== PE 40:6 ==

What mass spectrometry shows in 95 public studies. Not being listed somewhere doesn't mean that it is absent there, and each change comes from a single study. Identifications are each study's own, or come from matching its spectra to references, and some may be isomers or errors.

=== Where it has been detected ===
* blood plasma (Homo sapiens)	14 studies
* liver (Mus musculus)	11 studies
* blood plasma (Mus musculus)	5 studies
* blood serum (Homo sapiens)	4 studies
* skeletal muscle (Mus musculus)	4 studies
* blood serum (Mus musculus)	4 studies
* cerebral cortex (Mus musculus)	4 studies
* brain (Mus musculus)	3 studies
* heart (Mus musculus)	3 studies
* retina (Mus musculus)	3 studies
* sciatic nerve (Mus musculus)	3 studies
* blood plasma (Rattus norvegicus)	3 studies
* HEK293 cells (Homo sapiens)	2 studies
* Huh-7 Lok cells (Homo sapiens)	2 studies
* iPSC-derived microglia (Homo sapiens)	2 studies
* kidney (Mus musculus)	2 studies
* cecal contents (Mus musculus)	2 studies
* basal ganglia (Mus musculus)	2 studies
* cerebellum (Mus musculus)	2 studies
* hippocampus (Mus musculus)	2 studies
* hypothalamus (Mus musculus)	2 studies
* medulla (Mus musculus)	2 studies
* midbrain (Mus musculus)	2 studies
* olfactory bulb (Mus musculus)	2 studies
* pons (Mus musculus)	2 studies
* thalamus (Mus musculus)	2 studies
* lung (Mus musculus)	2 studies
* right ventricle (Ovis aries)	2 studies
* colon (Rattus norvegicus)	2 studies
* duodenum (Canis lupus familiaris)	1 study
* ileum (Canis lupus familiaris)	1 study
* blood plasma (Canis lupus familiaris)	1 study
* white adipose tissue (Homo sapiens)	1 study
* Huh7 cells (Homo sapiens)	1 study
* vitreous humor (Homo sapiens)	1 study
* GSC 8-11 cells (Homo sapiens)	1 study
* pancreatic cyst fluid (Homo sapiens)	1 study
* skeletal muscle (Homo sapiens)	1 study
* muscle (Homo sapiens)	1 study
* liver (Homo sapiens)	1 study
* K562 cells (Homo sapiens)	1 study
* BT-549 cells (Homo sapiens)	1 study
* prostate (Homo sapiens)	1 study
* 22Rv1 cells (Homo sapiens)	1 study
* BE(1)N cells (Homo sapiens)	1 study
* BE(2) cells (Homo sapiens)	1 study
* CHLA-122 cells (Homo sapiens)	1 study
* CHLA-136 cells (Homo sapiens)	1 study
* CHLA-15 cells (Homo sapiens)	1 study
* CHLA-20 cells (Homo sapiens)	1 study
* COG-N-144 cells (Homo sapiens)	1 study
* COG-N-145 cells (Homo sapiens)	1 study
* hepatocytes (Homo sapiens)	1 study
* umbilical cord blood plasma (Homo sapiens)	1 study
* cord blood plasma (Homo sapiens)	1 study
* brain organoids (Homo sapiens)	1 study
* HEK293T cells (Homo sapiens)	1 study
* thyroid (Homo sapiens)	1 study
* hippocampus (Homo sapiens)	1 study
* frontal cortex (Homo sapiens)	1 study
* microglia (Homo sapiens)	1 study
* A549 cells (Homo sapiens)	1 study
* C2C12 cells (Mus musculus)	1 study
* brown adipose tissue (Mus musculus)	1 study
* ear skin (Mus musculus)	1 study
* eye (Mus musculus)	1 study
* feces (Mus musculus)	1 study
* small intestine (Mus musculus)	1 study
* white adipose tissue (Mus musculus)	1 study
* epididymal white adipose tissue (Mus musculus)	1 study
* dorsal root ganglion (Mus musculus)	1 study
* epididymal adipose tissue (Mus musculus)	1 study
* RAW264.7 cells (Mus musculus)	1 study
* entorhinal cortex (Mus musculus)	1 study
* primary visual cortex (Mus musculus)	1 study
* cortical neurons (Mus musculus)	1 study
* lung airways (Mus musculus)	1 study
* activated B cells (Mus musculus)	1 study
* CH12 cells (Mus musculus)	1 study
* lung (Mus musculus with Mycobacterium tuberculosis)	1 study
* spinal cord (Mus musculus)	1 study
* mPDAC1 cells (Mus musculus)	1 study
* pancreatic cancer cells (Mus musculus)	1 study
* embryonic cerebral cortex (Mus musculus)	1 study
* CD4+ T cells (Mus musculus)	1 study
* portal vein plasma (Mus musculus)	1 study
* microglia (Mus musculus)	1 study
* cortex (Mus musculus)	1 study
* supraspinatus muscle (Rattus norvegicus)	1 study
* distal colon (Rattus norvegicus)	1 study
* intestinal neoplasm (Rattus norvegicus)	1 study
* blood serum (Rattus norvegicus)	1 study
* hippocampus (Rattus norvegicus)	1 study
* cortex (Rattus norvegicus)	1 study
* hypothalamus (Rattus norvegicus)	1 study
* gastrocnemius muscle (Rattus norvegicus)	1 study
* skeletal muscle (vastus lateralis) (Rattus norvegicus)	1 study
* heart (Rattus norvegicus)	1 study
* kidney (Rattus norvegicus)	1 study
* adrenal gland (Rattus norvegicus)	1 study
* spleen (Rattus norvegicus)	1 study
* ovary (Rattus norvegicus)	1 study
* lung (Rattus norvegicus)	1 study
* small intestine (Rattus norvegicus)	1 study
* liver (Rattus norvegicus)	1 study
* brown adipose tissue (Rattus norvegicus)	1 study
* white adipose tissue (Rattus norvegicus)	1 study
* vena cava (Rattus norvegicus)	1 study
* cultured cells (Trypanosoma brucei brucei)	1 study

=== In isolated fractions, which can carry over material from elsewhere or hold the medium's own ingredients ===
* frontal cortex, extracellular vesicles (Homo sapiens)	1 study
* RAW264.7 cells, dense microsomes (Mus musculus)	1 study
* RAW264.7 cells, mitochondria (Mus musculus)	1 study
* RAW264.7 cells, nucleus (Mus musculus)	1 study
* RAW264.7 cells, plasma membrane (Mus musculus)	1 study
* skeletal muscle, mitochondria (Mus musculus)	1 study
* gastrocnemius muscle, mitochondria (Rattus norvegicus)	1 study

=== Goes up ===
* blood plasma of mice | db/db diabetic vs db/m control | 2.2-fold (n=5)
* blood plasma of fasted adult Beagle dogs in the prednisolone study | prednisolone (3 days) vs before treatment | 2.2-fold (n=8)
* maternal blood plasma from pregnant women | delivery vs first trimester | 1.6-fold (n=56)
* blood plasma of patients receiving hematopoietic stem cell transplantation | 72 h after total body irradiation vs before irradiation | 1.6-fold (n=36)
* serum of adult male C57BL/6 mice | deoxycholic acid in drinking water vs plain water, both on high-fat diet | 1.5-fold (n=11)
* cecal contents of 129S1/SvImJ mice | high-fat diet (placebo water) vs chow diet | 3-fold (n=4)
* cecal contents of 129S6/SvEvTac mice | high-fat diet (placebo water) vs chow diet | 8.7-fold (n=4)
* cecal contents of C57BL/6J mice | metronidazole vs placebo, both on high-fat diet | 2.2-fold (n=4)
* cecal contents of C57BL/6J mice | vancomycin vs placebo, both on high-fat diet | 3.8-fold (n=4)
* colon of rats | fish oil vs control | 3.4-fold (n=3)
* colon of rats | fish oil vs no fish oil, both with AOM | 2.2-fold (n=3)
* distal colon of rats | fish oil vs no fish oil, without tumor | 1.6-fold (n=3)
* distal colon of rats | fish oil vs no fish oil, with tumor | 1.9-fold (n=3)
* liver of 8-10 week old male C57BL/6J mice | Fads2 knockout vs wild type | 1.8-fold (n=3)
* lung of adult female BALB/c mice | 12 weeks after Mycobacterium tuberculosis infection vs uninfected | 1.6-fold (n=5)
* KrasG12D; Trp53-null mouse pancreatic ductal adenocarcinoma cells (mPDAC1) cultured in RPMI-1640 | lipid-depleted vs lipid-replete serum, in RPMI | 2.3-fold (n=3)

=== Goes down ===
* plasma of 129S1/SvImJ mice from Jackson Laboratory | high-fat diet with placebo vs chow diet | 1.7-fold (n=4)
* plasma of 129S6/SvEvTac mice from Taconic Farms | high-fat diet with placebo vs chow diet | 2.2-fold (n=4)
* blood plasma from adult patients undergoing surgery | cirrhosis vs normal liver histology | 2.1-fold (n=20)
* plasma of male Sprague-Dawley rats | isoproterenol-induced myocardial ischemia vs control | 1.6-fold (n=6)
* plasma of female mice with experimental autoimmune encephalomyelitis | lauric acid-rich diet vs normal chow, both with vehicle | 3.1-fold (n=9)
* heart of 75-day-old mice | CHCHD10 S55L mutant vs wild type, both on control diet | 1.6-fold (n=8)
* liver biopsies from human patients | cirrhosis vs normal liver | 1.6-fold (n=20)
* tibialis anterior muscle of mice | mdx/mTR vs wild type | 1.5-fold (n=6)
* left supraspinatus muscle of rats | 30 days after rotator cuff tear vs before tear | 1.8-fold (n=5)
* left supraspinatus muscle of rats | 10 days after rotator cuff tear vs before tear | 2.4-fold (n=5)
* left supraspinatus muscle of rats | 60 days after rotator cuff tear vs before tear | 2.2-fold (n=5)